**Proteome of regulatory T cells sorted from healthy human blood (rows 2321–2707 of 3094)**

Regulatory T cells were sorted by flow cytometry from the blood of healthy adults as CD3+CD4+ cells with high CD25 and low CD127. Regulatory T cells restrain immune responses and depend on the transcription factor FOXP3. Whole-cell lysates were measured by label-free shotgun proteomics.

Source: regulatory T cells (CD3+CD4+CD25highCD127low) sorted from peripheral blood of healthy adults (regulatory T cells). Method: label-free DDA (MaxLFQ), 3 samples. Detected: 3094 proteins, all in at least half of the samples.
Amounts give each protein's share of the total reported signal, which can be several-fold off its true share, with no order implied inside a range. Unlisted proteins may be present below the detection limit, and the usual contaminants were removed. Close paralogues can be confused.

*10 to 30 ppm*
Aladin (AAAS); Alanyl-tRNA editing protein Aarsd1 (AARSD1); Iron-sulfur clusters transporter ABCB7, mitochondrial (ABCB7); ATP-binding cassette sub-family F member 2 (ABCF2); Active breakpoint cluster region-related protein (ABR); Isobutyryl-CoA dehydrogenase, mitochondrial (ACAD8); Golgi resident protein GCP60 (ACBD3); Cytosolic acyl coenzyme A thioester hydrolase (ACOT7); Fatty acid CoA ligase Acsl3 (ACSL3); Long-chain-fatty-acid--CoA ligase 5 (ACSL5); Double-stranded RNA-specific editase 1 (ADARB1); Adhesion G protein-coupled receptor E5 (ADGRE5); Activity-dependent neuroprotector homeobox protein (ADNP); ADP-ribosylhydrolase ARH1 (ADPRH); Arf-GAP domain and FG repeat-containing protein 2 (AGFG2); Protein argonaute-2 (AGO2); S-adenosylhomocysteine hydrolase-like protein 1 (AHCYL1); Axin interactor, dorsalization-associated protein (AIDA); AMP deaminase 3 (AMPD3); Ankyrin repeat domain-containing protein 13A (ANKRD13A); Methylthioribulose-1-phosphate dehydratase (APIP); Apolipoprotein L3 (APOL3); ADP-ribosylation factor 4 (ARF4); Rho GTPase-activating protein 27 (ARHGAP27); ADP-ribosylation factor-like protein 1 (ARL1); ADP-ribosylation factor-like protein 6-interacting protein 4 (ARL6IP4).
Actin-related protein 2/3 complex subunit 1A (ARPC1A); Probable bifunctional dTTP/UTP pyrophosphatase/methyltransferase protein (ASMTL); Arginyl-tRNA--protein transferase 1 (ATE1); Autophagy-related protein 16-1 (ATG16L1); Autophagy protein 5 (ATG5); Transcriptional regulator ATRX (ATRX); Lys-63-specific deubiquitinase BRCC36 (BRCC3); Bromodomain-containing protein 3 (BRD3); Bromodomain-containing protein 8 (BRD8); UPF0696 protein C11orf68 (C11orf68); Transmembrane protein C16orf54 (C16orf54); Splicing factor Cactin (CACTIN); Carbonyl reductase [NADPH] 3 (CBR3); Coiled-coil domain-containing protein 124 (CCDC124); PAT complex subunit CCDC47 (CCDC47); Cerebral cavernous malformations 2 protein (CCM2); CD2 antigen cytoplasmic tail-binding protein 2 (CD2BP2); HLA class II histocompatibility antigen gamma chain (CD74); Cyclin-dependent kinase 7 (CDK7); Centromere protein C (CENPC); Chromodomain-helicase-DNA-binding protein 2 (CHD2); Chromodomain-helicase-DNA-binding protein 3 (CHD3); Choline/ethanolamine kinase (CHKB); Cytosolic iron-sulfur assembly component 3 (CIAO3); Cap-specific mRNA (nucleoside-2'-O-)-methyltransferase 1 (CMTR1); CCR4-NOT transcription complex subunit 9 (CNOT9).
Centriolin (CNTRL); COMM domain-containing protein 3 (COMMD3); COP9 signalosome complex subunit 7a (COPS7A); Coronin-1C (CORO1C); Carnitine O-palmitoyltransferase 2, mitochondrial (CPT2); Lambda-crystallin homolog (CRYL1); Cold shock domain-containing protein E1 (CSDE1); Cleavage stimulation factor subunit 2 tau variant (CSTF2T); Cullin-4A (CUL4A); Pre-mRNA-splicing factor CWC22 homolog (CWC22); Ubiquitin carboxyl-terminal hydrolase CYLD (CYLD); Cytochrome P450 20A1 (CYP20A1); Death domain-associated protein 6 (DAXX); DDB1- and CUL4-associated factor 1 (DCAF1); DDB1- and CUL4-associated factor 8 (DCAF8); DCN1-like protein 1 (DCUN1D1); Putative hydrolase DDAH2 (DDAH2); ATP-dependent RNA helicase DDX3Y (DDX3Y); ATP-dependent RNA helicase DDX50 (DDX50); ATP-dependent RNA helicase DDX55 (DDX55); DENN domain-containing protein 4C (DENND4C); Deoxyribose-phosphate aldolase (DERA); Diacylglycerol kinase beta (DGKB); Diacylglycerol kinase zeta (DGKZ); ATP-dependent RNA helicase DHX30 (DHX30); ATP-dependent DNA/RNA helicase DHX36 (DHX36).
ATP-dependent RNA helicase DHX8 (DHX8); Disks large-associated protein 4 (DLGAP4); DnaJ homolog subfamily A member 3, mitochondrial (DNAJA3); DnaJ homolog subfamily C member 17 (DNAJC17); Dolichol-phosphate mannosyltransferase subunit 3 (DPM3); Dipeptidyl peptidase 9 (DPP9); Destrin (DSTN); Thymidylate kinase (DTYMK); Cytoplasmic dynein 1 light intermediate chain 2 (DYNC1LI2); Dynein light chain Tctex-type 3 (DYNLT3); Enhancer of mRNA-decapping protein 3 (EDC3); Translation initiation factor eIF2B subunit beta (EIF2B2); Elongator complex protein 3 (ELP3); Cytosolic endo-beta-N-acetylglucosaminidase (ENGASE); Electron transfer flavoprotein-ubiquinone oxidoreductase, mitochondrial (ETFDH); Protein C-ets-1 (ETS1); Protein EVI2B (EVI2B); Exosome complex component CSL4 (EXOSC1); Exosome complex component RRP4 (EXOSC2); Exosome complex component RRP41 (EXOSC4); Exosome complex component RRP42 (EXOSC7); FAS-associated factor 1 (FAF1); FAS-associated factor 2 (FAF2); rRNA-processing protein FCF1 homolog (FCF1); FHF complex subunit HOOK interacting protein 2A (FHIP2A); Acidic fibroblast growth factor intracellular-binding protein (FIBP).
Peptidyl-prolyl cis-trans isomerase FKBP8 (FKBP8); Protein FRG1 (FRG1); Protein furry homolog-like (FRYL); FUN14 domain-containing protein 2 (FUNDC2); UAP56-interacting factor (FYTTD1); Lysosomal alpha-glucosidase (GAA); GTPase-activating protein and VPS9 domain-containing protein 1 (GAPVD1); Guanylate-binding protein 4 (GBP4); ADP-ribosylation factor-binding protein GGA1 (GGA1); Gamma-glutamylcyclotransferase (GGCT); Growth hormone-inducible transmembrane protein (GHITM); Glucose-induced degradation protein 8 homolog (GID8); GDP-mannose 4,6 dehydratase (GMDS); Guanine nucleotide-binding protein G(q) subunit alpha (GNAQ); Glucosamine 6-phosphate N-acetyltransferase (GNPNAT1); Golgin subfamily A member 3 (GOLGA3); GRIP1-associated protein 1 (GRIPAP1); Glycogen synthase kinase-3 beta (GSK3B); Transcription initiation factor IIE subunit beta (GTF2E2); Glycogenin-1 (GYG1); Histidine--tRNA ligase, mitochondrial (HARS2); Hemoglobin subunit beta (HBB); HBS1-like protein (HBS1L); HEAT repeat-containing protein 1 (HEATR1); HEAT repeat-containing protein 5B (HEATR5B); E3 ubiquitin-protein ligase HECTD3 (HECTD3).
Beta-hexosaminidase subunit alpha (HEXA); High mobility group protein 20A (HMG20A); (3R)-3-hydroxyacyl-CoA dehydrogenase (HSD17B8); Heat shock 70 kDa protein 14 (HSPA14); Hsp70-binding protein 1 (HSPBP1); Huntingtin (HTT); Huntingtin-interacting protein K (HYPK); Insulin-degrading enzyme (IDE); Interferon-induced protein with tetratricopeptide repeats 5 (IFIT5); U3 small nucleolar ribonucleoprotein protein IMP3 (IMP3); Integrator complex subunit 1 (INTS1); Integrator complex subunit 3 (INTS3); Importin-9 (IPO9); Ubiquitin-like protein ISG15 (ISG15); Inositol-3-phosphate synthase 1 (ISYNA1); Inositol-trisphosphate 3-kinase B (ITPKB); Inositol 1,4,5-trisphosphate-gated calcium channel ITPR2 (ITPR2); E3 ubiquitin-protein ligase KCMF1 (KCMF1); Lysine-specific histone demethylase 1A (KDM1A); Uncharacterized protein KIAA1143 (KIAA1143); Importin subunit alpha-5 (KPNA1); KRR1 small subunit processome component homolog (KRR1); Kynurenine--oxoglutarate transaminase 1 (KYAT1); Kynurenine--oxoglutarate transaminase 3 (KYAT3); Lysophosphatidylcholine acyltransferase 1 (LPCAT1); DISP complex protein LRCH3 (LRCH3).
Leucine-rich repeat and WD repeat-containing protein 1 (LRWD1); Dolichyl-diphosphooligosaccharide--protein glycosyltransferase subunit MAGT1 (MAGT1); Alpha-mannosidase 2C1 (MAN2C1); MAP kinase-activated protein kinase 2 (MAPKAPK2); Mini-chromosome maintenance complex-binding protein (MCMBP); tRNA (guanine-N(7)-)-methyltransferase (METTL1); eEF1A lysine and N-terminal methyltransferase (METTL13); Transport and Golgi organization protein 1 homolog (MIA3); Malectin (MLEC); Mixed lineage kinase domain-like protein (MLKL); MOB-like protein phocein (MOB4); DNA-3-methyladenine glycosylase (MPG); U3 small nucleolar ribonucleoprotein protein MPP10 (MPHOSPH10); 3-mercaptopyruvate sulfurtransferase (MPST); Methylthioribose-1-phosphate isomerase (MRI1); Large ribosomal subunit protein uL1m (MRPL1); Large ribosomal subunit protein uL11m (MRPL11); Large ribosomal subunit protein uL15m (MRPL15); Large ribosomal subunit protein uL16m (MRPL16); Large ribosomal subunit protein bL19m (MRPL19); Large ribosomal subunit protein mL37 (MRPL37); Large ribosomal subunit protein mL38 (MRPL38); Large ribosomal subunit protein mL41 (MRPL41); Large ribosomal subunit protein mL44 (MRPL44); Large ribosomal subunit protein mL45 (MRPL45); Large ribosomal subunit protein mL48 (MRPL48).
Small ribosomal subunit protein uS17m (MRPS17); Small ribosomal subunit protein mS22 (MRPS22); Small ribosomal subunit protein mS31 (MRPS31); Small ribosomal subunit protein mS35 (MRPS35); DNA mismatch repair protein Msh3 (MSH3); Serine/threonine-protein kinase mTOR (MTOR); Glutamine-dependent NAD(+) synthetase (NADSYN1); Alpha-N-acetylgalactosaminidase (NAGA); Cytoplasmic protein NCK2 (NCK2); NADH dehydrogenase [ubiquinone] 1 alpha subcomplex subunit 6 (NDUFA6); NADH dehydrogenase [ubiquinone] 1 beta subcomplex subunit 5, mitochondrial (NDUFB5); Non-homologous end-joining factor 1 (NHEJ1); Notchless protein homolog 1 (NLE1); Nucleolar complex protein 3 homolog (NOC3L); NPC intracellular cholesterol transporter 2 (NPC2); Nucleoplasmin-3 (NPM3); 28S rRNA (cytosine-C(5))-methyltransferase (NSUN5); 5'-nucleotidase domain-containing protein 1 (NT5DC1); Endonuclease III-like protein 1 (NTHL1); Bis(5'-nucleosyl)-tetraphosphatase [asymmetrical] (NUDT2); Diphosphoinositol polyphosphate phosphohydrolase 1 (NUDT3); Nucleoporin NUP188 (NUP188); Nucleoporin Nup37 (NUP37); ADP-ribose glycohydrolase OARD1 (OARD1); Deubiquitinase OTUD6B (OTUD6B); Polyadenylate-binding protein-interacting protein 1 (PAIP1).
Polyadenylate-binding protein-interacting protein 2 (PAIP2); PALM2-AKAP2 fusion protein (PALM2AKAP2); Poly(A) polymerase alpha (PAPOLA); Bifunctional 3'-phosphoadenosine 5'-phosphosulfate synthase 1 (PAPSS1); Protein mono-ADP-ribosyltransferase PARP10 (PARP10); Protein mono-ADP-ribosyltransferase PARP9 (PARP9); Gamma-parvin (PARVG); Protein PAT1 homolog 1 (PATL1); Protein PBDC1 (PBDC1); Prenylcysteine oxidase 1-like (PCYOX1L); Retinal rod rhodopsin-sensitive cGMP 3',5'-cyclic phosphodiesterase subunit delta (PDE6D); PDZ and LIM domain protein 5 (PDLIM5); Prefoldin subunit 4 (PFDN4); Glycerol-3-phosphate phosphatase (PGP); PHD finger protein 1 (PHF1); PIH1 domain-containing protein 1 (PIH1D1); Pleckstrin homology domain-containing family F member 1 (PLEKHF1); Phosphomannomutase 2 (PMM2); Protein O-glucosyltransferase 1 (POGLUT1); DNA-directed RNA polymerase I subunit RPA34 (POLR1G); DNA-directed RNA polymerase II subunit RPB11-a (POLR2J/POLR2J3/POLR2J2); DNA-directed RNA polymerase II subunit GRINL1A, isoforms 4/5 (POLR2M); POU domain, class 2, transcription factor 1 (POU2F1); RING-type E3 ubiquitin-protein ligase PPIL2 (PPIL2); Protoporphyrinogen oxidase (PPOX); Protein phosphatase 1 regulatory subunit 14B (PPP1R14B).
Serine/threonine-protein phosphatase 2A 56 kDa regulatory subunit alpha isoform (PPP2R5A); Serine/threonine-protein phosphatase 2B catalytic subunit beta isoform (PPP3CB); Serine/threonine-protein phosphatase 6 regulatory subunit 2 (PPP6R2); Guanine nucleotide-exchange factor SEC12 (PREB); 5'-AMP-activated protein kinase subunit gamma-1 (PRKAG1); Major prion protein (PRNP); Proteasome subunit beta type-6 (PSMB6); Prostaglandin reductase 3 (PTGR3); Receptor-type tyrosine-protein phosphatase alpha (PTPRA); Receptor-type tyrosine-protein phosphatase eta (PTPRJ); Pumilio homolog 2 (PUM2); Pumilio homolog 3 (PUM3); KH domain-containing RNA-binding protein QKI (QKI); Rab3 GTPase-activating protein catalytic subunit (RAB3GAP1); Ras-related protein Rab-43 (RAB43); Rab GTPase-binding effector protein 1 (RABEP1); Rab-like protein 6 (RABL6); RNA-binding protein 12B (RBM12B); Pre-mRNA-splicing factor RBM22 (RBM22); RNA-binding protein 28 (RBM28); RNA binding motif protein, X-linked-like-1 (RBMXL1); Retinol dehydrogenase 14 (RDH14); Reticulophagy regulator 3 (RETREG3); Oligoribonuclease, mitochondrial (REXO2); Replication factor C subunit 2 (RFC2); Replication factor C subunit 3 (RFC3).
DNA-binding protein RFX5 (RFX5); Ribosomal oxygenase 1 (RIOX1); Ribosomal oxygenase 2 (RIOX2); RNA polymerase II-associated protein 3 (RPAP3); Ribulose-phosphate 3-epimerase (RPE/RPEL1); Ribonucleoside-diphosphate reductase large subunit (RRM1); Ribosomal RNA-processing protein 8 (RRP8); RNA polymerase-associated protein RTF1 homolog (RTF1); RUS family member 1 (RUSF1); Histone deacetylase complex subunit SAP130 (SAP130); Small COPII coat GTPase SAR1B (SAR1B); Protein SCAF11 (SCAF11); Protein scribble homolog (SCRIB); Splicing regulator SDE2 (SDE2); Epimerase family protein SDR39U1 (SDR39U1); Small glutamine-rich tetratricopeptide repeat-containing protein alpha (SGTA); Sigma non-opioid intracellular receptor 1 (SIGMAR1); Signal-regulatory protein gamma (SIRPG); Electrogenic aspartate/glutamate antiporter SLC25A13, mitochondrial (SLC25A13); STE20-like serine/threonine-protein kinase (SLK); Pre-mRNA-splicing factor SLU7 (SLU7); SWI/SNF complex subunit SMARCC1 (SMARCC1); Smad nuclear-interacting protein 1 (SNIP1); U4/U6.U5 small nuclear ribonucleoprotein 27 kDa protein (SNRNP27); Sorting nexin-12 (SNX12); Sorting nexin-9 (SNX9).
Sterol O-acyltransferase 1 (SOAT1); Sorbitol dehydrogenase (SORD); Transcription factor Sp1 (SP1); Transcription factor Sp2 (SP2); Transcription factor Sp4 (SP4); C-Jun-amino-terminal kinase-interacting protein 4 (SPAG9); Splicing regulatory glutamine/lysine-rich protein 1 (SREK1); STAM-binding protein (STAMBP); Signal transducer and activator of transcription 2 (STAT2); Serine/threonine-protein kinase 17B (STK17B); Striatin-interacting protein 1 (STRIP1); ATP-dependent RNA helicase SUPV3L1, mitochondrial (SUPV3L1); Pre-mRNA-splicing factor SYF2 (SYF2); Synaptotagmin-like protein 1 (SYTL1); TGF-beta-activated kinase 1 and MAP3K7-binding protein 2 (TAB2); Transcription initiation factor TFIID subunit 6 (TAF6); Transcription initiation factor TFIID subunit 9 (TAF9); TRAF family member-associated NF-kappa-B activator (TANK); Threonine--tRNA ligase, mitochondrial (TARS2); TBC1 domain family member 10B (TBC1D10B); Serine/threonine-protein kinase TBK1 (TBK1); TRPM8 channel-associated factor 2 (TCAF2); Transcription elongation factor A protein-like 3 (TCEAL3/TCEAL6/TCEAL5); Tyrosyl-DNA phosphodiesterase 1 (TDP1); Tuftelin-interacting protein 11 (TFIP11); THAP domain-containing protein 11 (THAP11).
Thrombospondin-1 (THBS1); Rho guanine nucleotide exchange factor TIAM1 (TIAM1); Fructose-2,6-bisphosphatase TIGAR (TIGAR); TLE family member 5 (TLE5); Transmembrane emp24 domain-containing protein 4 (TMED4); Transmembrane emp24 domain-containing protein 7 (TMED7); Transmembrane protein 14C (TMEM14C); Transmembrane protein 205 (TMEM205); Transmembrane protein 214 (TMEM214); Protein disulfide-isomerase TMX3 (TMX3); TP53-binding protein 1 (TP53BP1); Tumor protein D52 (TPD52); Thiopurine S-methyltransferase (TPMT); Trafficking protein particle complex subunit 3 (TRAPPC3); Trafficking protein particle complex subunit 5 (TRAPPC5); E3 ubiquitin-protein ligase TRIM33 (TRIM33); tRNA methyltransferase 10 homolog C (TRMT10C); tRNA (adenine(58)-N(1))-methyltransferase non-catalytic subunit TRM6 (TRMT6); tRNA (adenine(58)-N(1))-methyltransferase catalytic subunit TRMT61A (TRMT61A); Pre-rRNA-processing protein TSR1 homolog (TSR1); Pre-rRNA-processing protein TSR2 homolog (TSR2); Tetratricopeptide repeat protein 39C (TTC39C); Tetratricopeptide repeat protein 9A (TTC9); Tubulin beta-2B chain (TUBB2B/TUBB2A); Uridine phosphorylase 1 (UPP1); Ubiquitin carboxyl-terminal hydrolase 4 (USP4).
Small subunit processome component 20 homolog (UTP20); Something about silencing protein 10 (UTP3); Protein VAC14 homolog (VAC14); Vesicle-associated membrane protein 3 (VAMP3); Protein virilizer homolog (VIRMA); Vacuolar protein sorting-associated protein 18 homolog (VPS18); Vacuolar protein sorting-associated protein 28 homolog (VPS28); Vacuolar protein sorting-associated protein 29 (VPS29); Vacuolar protein sorting-associated protein 33A (VPS33A); VPS35 endosomal protein-sorting factor-like (VPS35L); WW domain-containing adapter protein with coiled-coil (WAC); WASH complex subunit 4 (WASHC4); WASH complex subunit 5 (WASHC5); WD repeat-containing protein 3 (WDR3); WD repeat-containing protein 43 (WDR43); Pre-mRNA-splicing regulator WTAP (WTAP); DNA repair protein XRCC1 (XRCC1); 5'-3' exoribonuclease 1 (XRN1); YTH domain-containing family protein 2 (YTHDF2); Zinc finger CCCH domain-containing protein 18 (ZC3H18); E3 ubiquitin-protein ligase ZFP91 (ZFP91); Zinc finger protein 276 (ZNF276); Cytoplasmic 60S subunit biogenesis factor ZNF622 (ZNF622); Zinc finger protein ZPR1 (ZPR1); Zinc finger ZZ-type and EF-hand domain-containing protein 1 (ZZEF1).

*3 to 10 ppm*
DCC-interacting protein 13-alpha (APPL1); ADP-ribosylation factor-like protein 8B (ARL8B); Damage-control phosphatase ARMT1 (ARMT1); V-type proton ATPase subunit C 1 (ATP6V1C1); BRI3-binding protein (BRI3BP); Cullin-1 (CUL1); ATP-dependent RNA helicase DDX19A (DDX19A); Eukaryotic translation initiation factor 2D (EIF2D); Elongator complex protein 1 (ELP1); Epsin-1 (EPN1); Exosome complex component RRP45 (EXOSC9); Leucine carboxyl methyltransferase 1 (LCMT1); Membrane-bound acylglycerophosphatidylinositol O-acyltransferase MBOAT7 (MBOAT7); Large ribosomal subunit protein uL29m (MRPL47); Nuclear transcription factor Y subunit beta (NFYB); Receptor-interacting serine/threonine-protein kinase 1 (RIPK1); Serine hydroxymethyltransferase, cytosolic (SHMT1); Syntaxin-8 (STX8); Synergin gamma (SYNRG); TBC1 domain family member 1 (TBC1D1); Transmembrane protein with metallophosphoesterase domain (TMPPE); Ubiquitin-protein ligase E3A (UBE3A); E3 ubiquitin-protein ligase UBR5 (UBR5); Transcriptional repressor protein YY1 (YY1).